## Protein content of human H4 neuroglioma cells (whole-cell lysate) [1-301 of 5121]

H4 is a human neuroglioma cell line that the study treats as a less aggressive, less migratory glioma model than U87MG glioblastoma cells. Cells were grown in low-glucose DMEM with fetal bovine serum, lysed in urea and digested with trypsin in solution, and the proteins were measured by label-free mass spectrometry. This whole-cell profile served as a baseline for comparing the cytoskeletal machinery of glioma lines that differ in how well they migrate.

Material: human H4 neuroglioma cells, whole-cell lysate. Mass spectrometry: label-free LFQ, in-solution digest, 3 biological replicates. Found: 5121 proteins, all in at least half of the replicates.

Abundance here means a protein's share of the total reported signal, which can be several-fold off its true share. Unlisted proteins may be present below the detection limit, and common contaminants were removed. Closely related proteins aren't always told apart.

gene	protein name	share (%)
H2AC14/H2AC12/H2AJ/…	Histone H2A type 1-J	2.7
ACTB	Actin, cytoplasmic 1	2.4
GAPDH	Glyceraldehyde-3-phosphate dehydrogenase	1.8
PKM	Pyruvate kinase PKM	1.6
ENO1	Alpha-enolase	1.5
H4C1	Histone H4	1.5
VIM	Vimentin	1.4
HSPA5	Endoplasmic reticulum chaperone BiP	1.4
TUBB4B	Tubulin beta-4B chain	1.2
AHNAK	Neuroblast differentiation-associated protein AHNAK	0.98
PPIA	Peptidyl-prolyl cis-trans isomerase A	0.95
TUBA1B	Tubulin alpha-1B chain	0.95
HSPA8	Heat shock cognate 71 kDa protein	0.85
ANXA2/ANXA2P2	Annexin A2	0.82
EEF1A1/EEF1A1P5	Elongation factor 1-alpha 1	0.81
HSPD1	60 kDa heat shock protein, mitochondrial	0.74
PLEC	Plectin	0.74
H2BC14/H2BC15/H2BC9/…	Histone H2B type 1-M	0.74
ALDOA	Fructose-bisphosphate aldolase A	0.7
PDIA3	Protein disulfide-isomerase A3	0.7
SERPINH1	Serpin H1	0.68
HSP90AA1	Heat shock protein HSP 90-alpha	0.66
HSP90AB1	Heat shock protein HSP 90-beta	0.66
FLNA	Filamin-A	0.63
ACTN4	Alpha-actinin-4	0.6
MYH9	Myosin-9	0.58
ANXA1	Annexin A1	0.56
HSPA9	Stress-70 protein, mitochondrial	0.54
NPM1	Nucleophosmin	0.54
ANXA5	Annexin A5	0.52
CLTC	Clathrin heavy chain 1	0.49
TUBB	Tubulin beta chain	0.49
TPI1	Triosephosphate isomerase	0.47
MDH2	Malate dehydrogenase, mitochondrial	0.44
LDHA	L-lactate dehydrogenase A chain	0.44
HSP90B1	Endoplasmin	0.43
PRDX1	Peroxiredoxin-1	0.43
G6PD	Glucose-6-phosphate 1-dehydrogenase	0.43
PGK1	Phosphoglycerate kinase 1	0.41
VCP	Transitional endoplasmic reticulum ATPase	0.4
EEF2	Elongation factor 2	0.4
ATP5F1B	ATP synthase F(1) complex subunit beta, mitochondrial	0.39
ATP5F1A	ATP synthase F(1) complex subunit alpha, mitochondrial	0.38
SLC3A2	Amino acid transporter heavy chain SLC3A2	0.36
FASN	Fatty acid synthase	0.36
P4HB	Protein disulfide-isomerase	0.35
HNRNPA2B1	Heterogeneous nuclear ribonucleoproteins A2/B1	0.34
LMNA	Prelamin-A/C	0.34
UCHL1	Ubiquitin carboxyl-terminal hydrolase isozyme L1	0.33
RPSA	Small ribosomal subunit protein uS2	0.3
WARS1	Tryptophan--tRNA ligase, cytoplasmic	0.29
GPI	Glucose-6-phosphate isomerase	0.28
HNRNPK	Heterogeneous nuclear ribonucleoprotein K	0.28
RPLP2	Large ribosomal subunit protein P2	0.28
NCL	Nucleolin	0.28
GANAB	Neutral alpha-glucosidase AB	0.27
TLN1	Talin-1	0.27
CALR	Calreticulin	0.27
LRRC59	Leucine-rich repeat-containing protein 59	0.27
PHGDH	D-3-phosphoglycerate dehydrogenase	0.26
CFL1	Cofilin-1	0.26
YWHAZ	14-3-3 protein zeta/delta	0.25
GSTP1	Glutathione S-transferase P	0.25
CKAP4	Cytoskeleton-associated protein 4	0.24
PPIB	Peptidyl-prolyl cis-trans isomerase B	0.23
RPN1	Dolichyl-diphosphooligosaccharide--protein glycosyltransferase subunit 1	0.23
COL6A3	Collagen alpha-3(VI) chain	0.22
TKT	Transketolase	0.22
RACK1	Small ribosomal subunit protein RACK1	0.22
DYNC1H1	Cytoplasmic dynein 1 heavy chain 1	0.22
LGALS1	Galectin-1	0.22
RPS8	Small ribosomal subunit protein eS8	0.22
PHB1	Prohibitin 1	0.21
RPL4	Large ribosomal subunit protein uL4	0.21
PTBP1	Polypyrimidine tract-binding protein 1	0.21
GARS1	Glycine--tRNA ligase	0.21
HYOU1	Hypoxia up-regulated protein 1	0.21
PGD	6-phosphogluconate dehydrogenase, decarboxylating	0.2
SOD1	Superoxide dismutase [Cu-Zn]	0.2
RPLP1	Large ribosomal subunit protein P1	0.2
PRKDC	DNA-dependent protein kinase catalytic subunit	0.19
TXNRD1	Thioredoxin reductase 1, cytoplasmic	0.19
TUBB8	Tubulin beta-8 chain	0.19
CANX	Calnexin	0.19
SND1	Staphylococcal nuclease domain-containing protein 1	0.18
CTSD	Cathepsin D	0.18
HNRNPA1/HNRNPA1L2	Heterogeneous nuclear ribonucleoprotein A1	0.18
NME2	Nucleoside diphosphate kinase B	0.18
LRPPRC	Leucine-rich PPR motif-containing protein, mitochondrial	0.18
ACAD9	Complex I assembly factor ACAD9, mitochondrial	0.18
HNRNPU	Heterogeneous nuclear ribonucleoprotein U	0.18
VDAC1	Non-selective voltage-gated ion channel VDAC1	0.17
LONP1	Lon protease homolog, mitochondrial	0.17
PDIA4	Protein disulfide-isomerase A4	0.17
XRCC6	X-ray repair cross-complementing protein 6	0.17
EIF4A1	Eukaryotic initiation factor 4A-I	0.17
RPS3A	Small ribosomal subunit protein eS1	0.17
HSPE1	10 kDa heat shock protein, mitochondrial	0.16
HNRNPC	Heterogeneous nuclear ribonucleoproteins C1/C2	0.16
CCT2	T-complex protein 1 subunit beta	0.16
MSN	Moesin	0.16
H3C15	Histone H3.2	0.16
LDHB	L-lactate dehydrogenase B chain	0.16
TPM3	Tropomyosin alpha-3 chain	0.16
PHB2	Prohibitin-2	0.16
TFRC	Transferrin receptor protein 1	0.15
PABPC1/PABPC3	Polyadenylate-binding protein 1	0.15
RPS3	Small ribosomal subunit protein uS3	0.15
PRDX6	Peroxiredoxin-6	0.15
PDIA6	Protein disulfide-isomerase A6	0.15
H1-3	Histone H1.3	0.15
RPS7	Small ribosomal subunit protein eS7	0.15
KPNB1	Importin subunit beta-1	0.15
EIF5A/EIF5AL1	Eukaryotic translation initiation factor 5A-1	0.15
HNRNPH1	Heterogeneous nuclear ribonucleoprotein H	0.15
RNH1	Ribonuclease inhibitor	0.15
AARS1	Alanine--tRNA ligase, cytoplasmic	0.14
RPS13	Small ribosomal subunit protein uS15	0.14
MATR3	Matrin-3	0.14
XRCC5	X-ray repair cross-complementing protein 5	0.14
SQSTM1	Sequestosome-1	0.14
YWHAE	14-3-3 protein epsilon	0.14
TALDO1	Transaldolase	0.14
TPM4	Tropomyosin alpha-4 chain	0.13
HNRNPL	Heterogeneous nuclear ribonucleoprotein L	0.13
EEF1A2	Elongation factor 1-alpha 2	0.13
RPS4X	Small ribosomal subunit protein eS4, X isoform	0.13
EEF1G	Elongation factor 1-gamma	0.13
RPL7	Large ribosomal subunit protein uL30	0.13
HLA-A	HLA class I histocompatibility antigen, A alpha chain	0.13
ACLY	ATP-citrate synthase	0.13
NAMPT	Nicotinamide phosphoribosyltransferase	0.13
MIF	Macrophage migration inhibitory factor	0.13
HNRNPM	Heterogeneous nuclear ribonucleoprotein M	0.13
SLC25A5	ADP/ATP translocase 2	0.13
PGAM1	Phosphoglycerate mutase 1	0.13
CCT3	T-complex protein 1 subunit gamma	0.13
RPS27A/UBA52/UBB/…	Ubiquitin-ribosomal protein eS31 fusion protein	0.13
RPS18	Small ribosomal subunit protein uS13	0.13
RPL7A	Large ribosomal subunit protein eL8	0.12
ACTC1/ACTA1	Actin, alpha cardiac muscle 1	0.12
EPRS1	Bifunctional glutamate/proline--tRNA ligase	0.12
HSPB1	Heat shock protein beta-1	0.12
RPL17	Large ribosomal subunit protein uL22	0.12
GDF15	Growth/differentiation factor 15	0.12
SHMT2	Serine hydroxymethyltransferase, mitochondrial	0.12
EPHX1	Epoxide hydrolase 1	0.12
LMAN1	Protein ERGIC-53	0.12
ITGB1	Integrin beta-1	0.12
DHX9	ATP-dependent RNA helicase A	0.12
RPL8	Large ribosomal subunit protein uL2	0.12
UBA1	Ubiquitin-like modifier-activating enzyme 1	0.12
ACTN1	Alpha-actinin-1	0.12
H2AC6/H2AC25/H2AC4/…	Histone H2A type 1-C	0.12
RPL10A	Large ribosomal subunit protein uL1	0.12
PCBP1	Poly(rC)-binding protein 1	0.12
RAN	GTP-binding nuclear protein Ran	0.12
ANXA6	Annexin A6	0.12
RPL30	Large ribosomal subunit protein eL30	0.12
RPL12	Large ribosomal subunit protein uL11	0.11
HNRNPA3	Heterogeneous nuclear ribonucleoprotein A3	0.11
PSAT1	Phosphoserine aminotransferase	0.11
PFN1	Profilin-1	0.11
HSPA4	Heat shock 70 kDa protein 4	0.11
RPL6	Large ribosomal subunit protein eL6	0.11
PARP1	Poly [ADP-ribose] polymerase 1	0.11
RPLP0/RPLP0P6	Large ribosomal subunit protein uL10	0.11
CSE1L	Exportin-2	0.11
MACROH2A1	Core histone macro-H2A.1	0.11
RPS2	Small ribosomal subunit protein uS5	0.1
RPS19	Small ribosomal subunit protein eS19	0.1
RPN2	Dolichyl-diphosphooligosaccharide--protein glycosyltransferase subunit 2	0.1
RPL27A	Large ribosomal subunit protein uL15	0.1
RPS9	Small ribosomal subunit protein uS4	0.1
TUFM	Elongation factor Tu, mitochondrial	0.1
HSPA1B/HSPA1A	Heat shock 70 kDa protein 1B	0.1
RPL27	Large ribosomal subunit protein eL27	0.1
CCT8	T-complex protein 1 subunit theta	0.1
RPS15A	Small ribosomal subunit protein uS8	0.1
H3C1/H3-4	Histone H3.1	0.1
TAGLN2	Transgelin-2	0.1
RPS20	Small ribosomal subunit protein uS10	0.1
SFPQ	Splicing factor, proline- and glutamine-rich	0.1
NQO1	NAD(P)H dehydrogenase [quinone] 1	0.1
RPS16	Small ribosomal subunit protein uS9	0.1
MAP1B	Microtubule-associated protein 1B	0.1
DDOST	Dolichyl-diphosphooligosaccharide--protein glycosyltransferase 48 kDa subunit	0.099
SNRNP200	U5 small nuclear ribonucleoprotein 200 kDa helicase	0.099
RPL23	Large ribosomal subunit protein uL14	0.096
CCT5	T-complex protein 1 subunit epsilon	0.096
RPS5	Small ribosomal subunit protein uS7	0.096
EEF1D	Elongation factor 1-delta	0.096
DDX39A	ATP-dependent RNA helicase DDX39A	0.095
FSCN1	Fascin	0.095
SYNCRIP	Heterogeneous nuclear ribonucleoprotein Q	0.094
RPS25	Small ribosomal subunit protein eS25	0.093
S100A11	Protein S100-A11	0.092
PA2G4	Proliferation-associated protein 2G4	0.092
MYL6	Myosin light polypeptide 6	0.091
CCT4	T-complex protein 1 subunit delta	0.091
DDX5	Probable ATP-dependent RNA helicase DDX5	0.09
VCL	Vinculin	0.09
RPS12	Small ribosomal subunit protein eS12	0.09
CBR1	Carbonyl reductase [NADPH] 1	0.09
DDX3X	ATP-dependent RNA helicase DDX3X	0.089
HNRNPD	Heterogeneous nuclear ribonucleoprotein D0	0.089
PSMA1	Proteasome subunit alpha type-1	0.088
UGDH	UDP-glucose 6-dehydrogenase	0.088
RPL13	Large ribosomal subunit protein eL13	0.088
COPA	Coatomer subunit alpha	0.088
WDR1	WD repeat-containing protein 1	0.087
FLNB	Filamin-B	0.087
COPB1	Coatomer subunit beta	0.086
CS	Citrate synthase, mitochondrial	0.086
ILF3	Interleukin enhancer-binding factor 3	0.085
GART	Trifunctional purine biosynthetic protein adenosine-3	0.085
GDI2	Rab GDP dissociation inhibitor beta	0.084
PAICS	Bifunctional phosphoribosylaminoimidazole carboxylase/phosphoribosylaminoimidazole succinocarboxamide synthetase	0.084
ILF2	Interleukin enhancer-binding factor 2	0.084
RPS14	Small ribosomal subunit protein uS11	0.084
IDH1	Isocitrate dehydrogenase [NADP] cytoplasmic	0.083
PPP2R1A	Serine/threonine-protein phosphatase 2A 65 kDa regulatory subunit A alpha isoform	0.083
TUBB3	Tubulin beta-3 chain	0.083
RPL5	Large ribosomal subunit protein uL18	0.082
KYNU	Kynureninase	0.082
EP400	E1A-binding protein p400	0.082
ACO2	Aconitate hydratase, mitochondrial	0.082
AP2B1	AP-2 complex subunit beta	0.08
PCBP2	Poly(rC)-binding protein 2	0.08
CYB5R3	NADH-cytochrome b5 reductase 3	0.08
CCT6A	T-complex protein 1 subunit zeta	0.08
TNC	Tenascin	0.079
YWHAG	14-3-3 protein gamma	0.079
PSMD11	26S proteasome non-ATPase regulatory subunit 11	0.079
PARK7	Parkinson disease protein 7	0.078
HSD17B4	Peroxisomal multifunctional enzyme type 2	0.078
RRBP1	Ribosome-binding protein 1	0.078
CLIC1	Chloride intracellular channel protein 1	0.078
VDAC2	Non-selective voltage-gated ion channel VDAC2	0.078
TXNDC5	Thioredoxin domain-containing protein 5	0.077
APEX1	DNA repair nuclease/redox regulator APEX1	0.077
TXN	Thioredoxin	0.077
DDX21	Nucleolar RNA helicase 2	0.076
GCN1	Stalled ribosome sensor GCN1	0.076
STIP1	Stress-induced-phosphoprotein 1	0.075
RUVBL1	RuvB-like 1	0.074
PYGB	Glycogen phosphorylase, brain form	0.074
CCT7	T-complex protein 1 subunit eta	0.074
MYOF	Myoferlin	0.074
DPYSL2	Dihydropyrimidinase-related protein 2	0.073
PSAP	Prosaposin	0.073
TGFBI	Transforming growth factor-beta-induced protein ig-h3	0.073
RPL18	Large ribosomal subunit protein eL18	0.073
HINT1	Adenosine 5'-monophosphoramidase HINT1	0.072
UQCRC1	Cytochrome b-c1 complex subunit 1, mitochondrial	0.072
CALU	Calumenin	0.072
GOT2	Aspartate aminotransferase, mitochondrial	0.072
RPL10	Large ribosomal subunit protein uL16	0.072
RPS6	Small ribosomal subunit protein eS6	0.071
TARS1	Threonine--tRNA ligase 1, cytoplasmic	0.071
RPS11	Small ribosomal subunit protein uS17	0.071
RAB7A	Ras-related protein Rab-7a	0.07
DDX17	Probable ATP-dependent RNA helicase DDX17	0.069
APMAP	Adipocyte plasma membrane-associated protein	0.069
H1-5	Histone H1.5	0.069
SLC25A3	Solute carrier family 25 member 3	0.068
TRIM28	Transcription intermediary factor 1-beta	0.068
PRDX4	Peroxiredoxin-4	0.068
IMMT	MICOS complex subunit MIC60	0.068
RPL3	Large ribosomal subunit protein uL3	0.068
S100A10	Protein S100-A10	0.067
TUBB6	Tubulin beta-6 chain	0.067
RTN4	Reticulon-4	0.067
CD44	CD44 antigen	0.067
LCP1	Plastin-2	0.067
DHX15	ATP-dependent RNA helicase DHX15	0.066
LMNB1	Lamin-B1	0.066
TMED10	Transmembrane emp24 domain-containing protein 10	0.066
MYH10	Myosin-10	0.066
MVP	Major vault protein	0.066
PLIN3	Perilipin-3	0.066
TCP1	T-complex protein 1 subunit alpha	0.065
DBN1	Drebrin	0.065
COPG1	Coatomer subunit gamma-1	0.064
GRHPR	Glyoxylate reductase/hydroxypyruvate reductase	0.064
ETFA	Electron transfer flavoprotein subunit alpha, mitochondrial	0.064
ATP1A1	Sodium/potassium-transporting ATPase subunit alpha-1	0.064
ARF1/ARF3	ADP-ribosylation factor 1	0.064
UQCRC2	Cytochrome b-c1 complex subunit 2, mitochondrial	0.063
KHSRP	Far upstream element-binding protein 2	0.063
NONO	Non-POU domain-containing octamer-binding protein	0.063
DPYSL3	Dihydropyrimidinase-related protein 3	0.062
GOT1	Aspartate aminotransferase, cytoplasmic	0.062
ATIC	Bifunctional purine biosynthesis protein ATIC	0.062
PCK2	Phosphoenolpyruvate carboxykinase [GTP], mitochondrial	0.061
ALDH18A1	Delta-1-pyrroline-5-carboxylate synthase	0.061
CAP1	Adenylyl cyclase-associated protein 1	0.061
PSME1	Proteasome activator complex subunit 1	0.061
ATP5PO	ATP synthase peripheral stalk subunit OSCP, mitochondrial	0.061
VARS1	Valine--tRNA ligase	0.06
RPL24	Large ribosomal subunit protein eL24	0.06

The most abundant proteins are the usual ones for cultured cells: histones, cytoplasmic actin, glycolytic enzymes such as GAPDH, pyruvate kinase and enolase, tubulins and chaperones such as BiP and HSP90. Vimentin, plectin, filamin-A and non-muscle myosin-9 rank high, consistent with a mesenchymal-like glial cytoskeleton. The neuronal deubiquitinase UCHL1 is also prominent.